Oryza sativa Os02g0735100 Os02g0735100 protein [Q6Z754]

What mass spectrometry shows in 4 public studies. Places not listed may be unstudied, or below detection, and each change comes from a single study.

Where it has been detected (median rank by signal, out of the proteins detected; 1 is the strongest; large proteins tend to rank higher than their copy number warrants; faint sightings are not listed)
• leaf	no. 2300 of 7800 (3 studies, 2200 to 6000)
• seed	no. 2400 of 6000 (1 study)

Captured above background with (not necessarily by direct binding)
• pull-down from GPX1-overexpressing line vs wild type [pull-downs from native extracts of 2-week-old rice seedlings]: 4.3x (n=3)